Danio rerio flncb (Filamin C, gamma b (actin-binding protein 280))

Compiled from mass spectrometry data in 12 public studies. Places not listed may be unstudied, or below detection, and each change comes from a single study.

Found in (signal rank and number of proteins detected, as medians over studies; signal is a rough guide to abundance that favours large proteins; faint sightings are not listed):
PAC2 cells	#140 of 6400 (1 study)
larva	#270 of 6000 (1 study)
atrium	#340 of 5300 (1 study)
ventricle	#360 of 5000 (1 study)
gut	#120 of 480 (1 study)
larval trunk	#1100 of 5700 (1 study)
heart	#550 of 1200 (1 study)
embryo	#1200 of 4600 (2 studies, 890 to 1500)
gastrointestinal tract	#800 of 1700 (1 study)
sperm	#3100 of 4700 (1 study)

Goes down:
day 28 (late stationary phase) vs day 4 (early exponential phase), in zebrafish PAC2 embryonic cell line cultured cells: 1.5× (n=3)

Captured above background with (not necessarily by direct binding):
fully decellularized vs native whole ventricles, in ventricles of adult zebrafish hearts: 2.3× (n=3)
half-decellularized vs native whole ventricles, in ventricles of adult zebrafish hearts: 2.3× (n=3)

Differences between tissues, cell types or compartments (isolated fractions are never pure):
lens nucleus vs lens cortex, in lens of adult wild-type AB zebrafish: 1.6× higher (n=3)